SNA4 (Protein SNA4), Saccharomyces cerevisiae

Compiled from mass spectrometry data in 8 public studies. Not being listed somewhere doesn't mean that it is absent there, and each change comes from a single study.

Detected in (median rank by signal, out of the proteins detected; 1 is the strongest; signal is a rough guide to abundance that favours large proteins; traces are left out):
- cultured cells [#2500 of 4200 (5 studies, 2100 to 3000)]

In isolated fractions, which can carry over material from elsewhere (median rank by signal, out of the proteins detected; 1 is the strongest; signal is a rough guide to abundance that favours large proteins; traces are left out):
- cultured cells, vacuolar membrane [#290 of 2600 (1 study)]
- cultured cells, 6,000 g pellet [#920 of 4000 (1 study)]

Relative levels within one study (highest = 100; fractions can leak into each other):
- fractions of cultured cells: 6,000 g pellet 100, 3,000 g pellet 64, 1,000 g pellet 48, 12,000 g pellet 45, down to 24,000 g pellet 14

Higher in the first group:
- whole-cell homogenate of Saccharomyces cerevisiae (strain SSY122) cells grown in SCD medium; 8 mM DTT (2 h) vs untreated: 1.7× (n=3)

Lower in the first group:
- clarified lysate of Saccharomyces cerevisiae BY4742 cells from log-phase culture; desiccated and rehydrated soluble fraction vs total lysate: 1.7× (n=3)

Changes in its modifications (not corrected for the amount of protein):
- T116 phosphorylation (Q07549): Saccharomyces cerevisiae cells grown in synthetic dextrose complete medium; rapamycin for 1 h vs untreated, in npr1 deletion cells: 2× higher (n=3)
- T116 phosphorylation (Q07549): Saccharomyces cerevisiae wild-type cells grown in synthetic dextrose complete medium; nitrogen starvation vs exponential growth, wild type: 1.7× lower (n=6)